# CD48 – Uncharacterized protein in Sus scrofa

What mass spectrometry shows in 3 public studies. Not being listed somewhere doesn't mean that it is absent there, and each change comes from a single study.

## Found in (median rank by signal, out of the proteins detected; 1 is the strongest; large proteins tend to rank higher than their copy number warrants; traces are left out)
* peripheral blood mononuclear cells  no. 1100 of 2800 (1 study)
* duodenum  no. 1900 of 3500 (1 study)
* proximal colon  no. 2000 of 3500 (1 study)
* jejunum  no. 2000 of 3500 (1 study)
* lung  no. 3000 of 6100 (1 study)